## PLCL1, Inactive phospholipase C-like protein 1 in Homo sapiens [Q15111]

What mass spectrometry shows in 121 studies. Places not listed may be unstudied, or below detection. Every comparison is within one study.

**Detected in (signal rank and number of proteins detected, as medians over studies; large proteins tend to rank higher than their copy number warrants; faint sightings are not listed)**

type 2 skeletal muscle fibers  #340 of 1900 (1 study)
medulla oblongata  #570 of 2900 (1 study)
kidney tubulointerstitium  #1100 of 6800 (1 study)
stem cell-derived islets  #880 of 4700 (1 study)
right atrial appendage  #840 of 3900 (1 study)
CA1 region of hippocampus  #1100 of 5300 (1 study)
right atrium  #1100 of 5200 (2 studies, 820 to 1400)
brainstem  #1000 of 4000 (1 study)
prefrontal cortex  #1500 of 8500 (1 study)
premotor cortex  #1000 of 3700 (1 study)
heart left ventricle  #1100 of 4300 (4 studies, 590 to 1300)
hippocampus  #1200 of 4200 (3 studies, 1100 to 1900)
entorhinal cortex  #1300 of 4800 (1 study)
white matter  #1200 of 3600 (3 studies, 550 to 1300)
right ventricle myocardium  #1100 of 2600 (1 study)
cerebral cortex  #1600 of 5500 (4 studies, 1100 to 2400)
left ventricle  #1600 of 5000 (5 studies, 1200 to 2200)
type 1 skeletal muscle fibers  #1000 of 1900 (1 study)
bone marrow mesenchymal stromal cells  #1800 of 5800 (1 study)
left atrium  #1700 of 5300 (1 study)
MO3.13 cells  #1000 of 1700 (1 study)
perirhinal cortex  #1700 of 4900 (1 study)
iPSC-derived neurons  #2100 of 6800 (4 studies, 1100 to 2600)
brain  #1900 of 5100 (3 studies, 1600 to 4200)
sensorimotor cortex  #1500 of 3200 (1 study)
synovial fibroblasts  #2100 of 6000 (1 study)
left ventricle myocardium  #1400 of 2700 (2 studies, 950 to 1900)
high-grade glioma  #1900 of 4600 (1 study)
interventricular septum  #2100 of 5400 (1 study)
substantia nigra  #2000 of 5000 (2 studies, 1500 to 2500)
myocardium  #2200 of 6000 (1 study)
parietal cortex  #1700 of 3700 (1 study)
femoral artery  #1700 of 3600 (1 study)
iPSC-derived neural cells  #2600 of 8300 (1 study)
iPSC-derived dopaminergic neurons  #2700 of 8800 (1 study)
iPSC-derived neuronal cells  #2600 of 7600 (1 study)
middle temporal gyrus  #1700 of 3200 (1 study)
iPSC-derived cortical neurons  #2100 of 4600 (1 study)
hippocampal graft (Homo sapiens with Mus musculus)  #2700 of 7600 (1 study)
kidney cortex  #2500 of 6200 (1 study)
kidney  #2600 of 6400 (1 study)
induced neurons  #2700 of 6700 (4 studies, 1200 to 4400)
frontal cortex  #2100 of 3900 (4 studies, 1800 to 2300)
U-87 MG cells  #2900 of 7400 (1 study)
skin-derived mast cells  #2300 of 4100 (1 study)
temporal cortex  #2600 of 5300 (1 study)
motor cortex  #2000 of 3000 (1 study)
heart  #2400 of 4300 (2 studies, 1800 to 3000)
dentate gyrus  #2500 of 4900 (1 study)
soleus muscle  #2700 of 4700 (2 studies, 2300 to 3000)
PC-3 cells  #3500 of 7500 (1 study)
kidney tubules  #2900 of 5000 (1 study)
occipital cortex  #2500 of 3800 (1 study)
GAMG cells  #3500 of 7400 (1 study)
skeletal muscle  #2800 of 4700 (3 studies, 1800 to 3400)
melanoma  #3600 of 7300 (1 study)
cardiac organoids  #3500 of 6600 (1 study)
naive T cells  #3200 of 5400 (1 study)
K562 cells  #3900 of 7700 (7 studies, 1700 to 5400)
myotubes  #3100 of 4800 (1 study)
cortical organoids  #3300 of 5400 (2 studies)
ovarian tumor  #3800 of 7300 (1 study)
MCF7 cells  #4400 of 8300 (1 study)
midbrain organoids  #4000 of 6300 (1 study)
Jurkat cells  #4400 of 7500 (3 studies, 3100 to 5000)
cerebral organoids  #4600 of 7800 (1 study)
thoracic aorta  #4600 of 6800 (1 study)
synovial membrane  #4700 of 7000 (1 study)
MAST109 cells  #5300 of 8700 (1 study)
iPSC-derived retinal pigment epithelium  #5000 of 7600 (1 study)
SK-MEL-28 cells  #6000 of 11000 (1 study)
iPSC-derived cardiomyocytes  #5400 of 8800 (2 studies, 4400 to 6500)
medulloblastoma  #5000 of 7200 (1 study)
MM.1S cells  #5400 of 8300 (1 study)
SH-SY5Y cells  #5700 of 9000 (2 studies, 5400 to 6100)
HaCaT cells  #5600 of 8400 (1 study)
KCNR cells  #5800 of 8700 (1 study)
lentoid bodies  #5900 of 8700 (1 study)
lung  #6600 of 9800 (2 studies, 6100 to 7000)

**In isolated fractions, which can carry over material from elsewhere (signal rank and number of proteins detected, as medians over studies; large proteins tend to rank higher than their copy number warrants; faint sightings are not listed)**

brain white matter, myelin  #380 of 4600 (1 study)
angular gyrus, sarkosyl-insoluble fraction  #540 of 7500 (1 study)
spinal cord, synaptoneurosomes  #500 of 5500 (1 study)
iPSC-derived motor neurons, synaptosomes  #520 of 3300 (1 study)
brain, sarkosyl-insoluble fraction  #590 of 2500 (1 study)
cerebral cortex, synaptoneurosomes  #1200 of 5400 (1 study)
retinal pigment epithelium, mitochondria-enriched fraction  #1200 of 4100 (1 study)

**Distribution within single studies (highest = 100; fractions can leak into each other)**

HPB-ALL cells 100, MOLT-3 cells 88, MOLT-17 cells 67, COG-LL-317 cells 55, down to COG-LL-394h cells 3
HEK293T cells 100, SK-N-AS cells 55, Jurkat cells 22, CAL-33 cells 5

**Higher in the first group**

10-week cortical organoids differentiated from human induced pluripotent stem cells vs human induced pluripotent stem cells (UCLiOO017-A-1 line) | cortical organoids (IDMA medium) vs undifferentiated iPSCs | quantified only in IDMA organoid (n=3)
10-week cortical organoids differentiated from human induced pluripotent stem cells vs human induced pluripotent stem cells (UCLiOO017-A-1 line) | cortical organoids (BrainPhys medium) vs undifferentiated iPSCs | quantified only in BrainPhys organoid (n=3)
human H460 lung cancer cells | TM9SF2 knockdown vs non-targeting shRNA control | 1.6-fold (n=3)
human hiPSC-derived Ngn2-induced neurons vs human hiPSCs | Ngn2-induced neurons (18 days) vs hiPSCs | 23-fold (n=2)
human iPSC-derived cells carrying doxycycline-inducible NGN2, cultured feeder-free | day 7 of neuronal induction vs undifferentiated iPSCs | quantified only in Day 7 neurons (n=3)
human iPSC-derived cells carrying doxycycline-inducible NGN2, cultured feeder-free | day 14 of neuronal induction vs undifferentiated iPSCs | quantified only in Day 14 neurons (n=3)
human iPSC-derived cardiomyocytes | day 60 vs day 5 of maturation, wild type | quantified only in WT day 60 flat (n=3)
human KOLF2.1J iPSCs differentiated into neurons in culture | day 7 of neuronal differentiation vs undifferentiated iPSCs | 30-fold (n=5)
human KOLF2.1J iPSCs differentiated into neurons in culture | day 10 of neuronal differentiation vs undifferentiated iPSCs | 60-fold (n=5)
human KOLF2.1J iPSCs differentiated into neurons in culture | day 14 of neuronal differentiation vs undifferentiated iPSCs | 74-fold (n=5)
human KOLF2.1J iPSCs differentiated into neurons in culture | day 21 of neuronal differentiation vs undifferentiated iPSCs | 76-fold (n=5)
human KOLF2.1J iPSCs differentiated into neurons in culture | day 28 of neuronal differentiation vs undifferentiated iPSCs | 63-fold (n=5)
human K562 cells with SNORD98 gene inactivated | PMA vs untreated, in SNORD98-inactivated cells | quantified only in SNORD98 KO PMA (n=4)
human K562 chronic myeloid leukemia cells and their imatinib-resistant derivative ImR | imatinib-resistant ImR vs parental K562, both drug-free | 1.4-fold (n=4)
primary human myotubes differentiated in culture from skeletal muscle myoblasts in serum-free medium | IGF1 supplementation vs none, day 10 of differentiation | quantified only in +IGF1 day 10 (n=4)
human SH-SY5Y neuroblastoma cells | differentiation for 10 days vs undifferentiated, wild type | 1.8-fold (n=3)

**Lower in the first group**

adrenal gland tissue from children | adrenocortical tumour vs normal adrenal tissue | 1.7-fold (n=32)
frontal cortex tissue homogenates from human donors | cerebral amyloid angiopathy vs non-demented controls (Braak 0-3) | 1.5-fold (n=5)
day-12 induced neurons derived from human H9 embryonic stem cells | FAM134A/B/C, TEX264 and CCPG1 quintuple knockout vs wild type | 1.4-fold (n=3)
human induced pluripotent stem cells 201B7 vs human dermal fibroblasts HDF1388 in culture | iPSC 201B7 vs parental dermal fibroblasts | quantified only in Fibroblasts (n=3)
human iPSC-derived (KOLF2.1J) neurons differentiated for 21 days | HSV-1 (MOI 0.1, 5 days) vs mock infection | 1.8-fold (n=3)
human iPSC-derived (KOLF2.1J) neurons differentiated for 21 days | HSV-1 (MOI 1, 5 days) vs mock infection | 1.9-fold (n=3)
human iPSC-derived (KOLF2.1J) neurons differentiated for 21 days | HSV-1 (MOI 5, 5 days) vs mock infection | 1.8-fold (n=3)
laser-microdissected formalin-fixed post-mortem human brain tissue | MS chronic inactive lesion vs control white matter | 8.5-fold (n=3)
laser-microdissected formalin-fixed post-mortem human brain tissue | MS chronic inactive lesion vs MS periplaque white matter | 6-fold (n=3)

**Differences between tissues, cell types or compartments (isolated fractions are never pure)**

Homo sapiens CD4+ T cells | nucleus vs cytosol, resting cells | 4.8-fold lower (n=3)
Homo sapiens CD4+ T cells | membrane/organelle fraction vs cytosol, resting cells | 3.3-fold lower (n=3)
cortical brain tissue of healthy adult humans | isolated cerebral vessels vs bulk cortical tissue | 7.5-fold lower (n=4)
Homo sapiens iPSC-derived cortical neurons | neurites vs somata, wild-type ZNF804A | 2-fold higher (n=5)
human heart tissue biopsies from patients undergoing mitral valve surgery | left atrium vs left ventricle | 1.9-fold lower (n=3)
laser-microdissected formalin-fixed post-mortem human brain tissue | white matter vs cortex in control brain | 5.2-fold higher (n=3)

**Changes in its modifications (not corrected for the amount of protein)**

S1070 phosphorylation (Q15111): differentiated human SGBS adipocytes at day 12 | 2 µM rosiglitazone vs solvent control | 5.4-fold lower (n=4)
S1070 phosphorylation (Q15111): differentiated human SGBS adipocytes at day 12 vs human SGBS preadipocytes | differentiated adipocytes (solvent) vs preadipocytes | quantified only in solvent (n=4)
S1071 phosphorylation (Q15111): differentiated human SGBS adipocytes at day 12 | 2 µM rosiglitazone vs solvent control | 4.8-fold lower (n=4)
S1071 phosphorylation (Q15111): differentiated human SGBS adipocytes at day 12 vs human SGBS preadipocytes | differentiated adipocytes (solvent) vs preadipocytes | quantified only in solvent (n=4)
S1076 phosphorylation (Q15111): differentiated human SGBS adipocytes at day 12 | 2 µM rosiglitazone vs solvent control | 4.3-fold lower (n=4)
S1076 phosphorylation (Q15111): differentiated human SGBS adipocytes at day 12 vs human SGBS preadipocytes | differentiated adipocytes (solvent) vs preadipocytes | quantified only in solvent (n=4)
T556 phosphorylation (Q15111): differentiated human SGBS adipocytes at day 12 | 2 µM rosiglitazone vs solvent control | 1.9-fold lower (n=4)
T556 phosphorylation (Q15111): differentiated human SGBS adipocytes at day 12 vs human SGBS preadipocytes | differentiated adipocytes (solvent) vs preadipocytes | quantified only in solvent (n=4)
T93 phosphorylation (Q15111): left ventricle myocardium of adult humans | advanced heart failure vs non-failing control | 4-fold lower (n=8)